== DCN1-like protein 4 (Dcun1d4), Mus musculus [Q8CCA0] ==

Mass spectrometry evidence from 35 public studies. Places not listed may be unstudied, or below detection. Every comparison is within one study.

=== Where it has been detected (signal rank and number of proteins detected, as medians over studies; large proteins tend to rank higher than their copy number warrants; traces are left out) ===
- quadriceps muscle — #680 of 4000 (1 study)
- hypothalamus — #1000 of 6300 (3 studies, 480 to 4100)
- cortex — #2900 of 6700 (1 study)
- forebrain excitatory neurons — #2500 of 4700 (1 study)
- astrocytes — #3100 of 6200 (1 study)
- tenocytes — #3400 of 6200 (1 study)
- podocytes — #3900 of 7400 (1 study)
- brain — #4200 of 7800 (7 studies, 1800 to 6200)
- hippocampal neurons — #4200 of 8000 (1 study)
- cerebral cortex — #4500 of 8600 (1 study)
- liver — #4200 of 6300 (4 studies, 1900 to 6300)
- kidney — #4800 of 8200 (3 studies, 2800 to 5900)
- mini-oocytes — #4200 of 6000 (1 study)
- hippocampus — #4800 of 7500 (4 studies, 2900 to 5300)
- testis — #5300 of 8400 (3 studies, 4100 to 5500)
- thalamus — #6200 of 8800 (1 study)

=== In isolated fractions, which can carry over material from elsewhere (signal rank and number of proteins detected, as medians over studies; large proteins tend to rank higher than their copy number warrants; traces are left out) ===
- mesothelial cells, cytosol — #1100 of 4200 (1 study)

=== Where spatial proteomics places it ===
- cytoplasm — liver

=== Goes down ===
- 4 weeks vs 1 week of age [kidney of C57BL/6J mice]: 1.7x (n=10)

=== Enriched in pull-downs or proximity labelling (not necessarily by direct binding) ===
- MECP2 BioID pull-down vs luciferase BioID control [BioID streptavidin pull-downs from cultured mouse cortical neurons]: 3.3x (n=3)

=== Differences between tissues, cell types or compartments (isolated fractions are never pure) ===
- kidney vs brain [Mus musculus]: 1.5x lower (n=2)
- liver vs brain [Mus musculus]: 1.7x lower (n=2)

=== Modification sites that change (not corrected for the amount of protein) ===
- S71 phosphorylation (Q8CCA0): HBSS starvation (1 h) vs fed DMEM, in ULK1-re-expressing cells [ULK1/ULK2 double knockout mouse embryonic fibroblasts]: 3x lower (n=5)
- S71 phosphorylation (Q8CCA0): TrkC D240A;D242A knock-in vs wild type [hippocampus of 4-week-old mice]: 1.3x higher (n=4)
- S71 phosphorylation (Q8CCA0): pilocarpine-induced status epilepticus vs mock treatment, both 4 h after, diazepam given to both [hippocampus of adult male C57BL/6N mice]: 1.5x higher (n=4)
- S71 phosphorylation (Q8CCA0): Fgfr2 lacking exon 18 vs full-length Fgfr2 [mouse NMuMG mammary epithelial cells stably expressing the indicated construct]: 1.8x higher (n=4)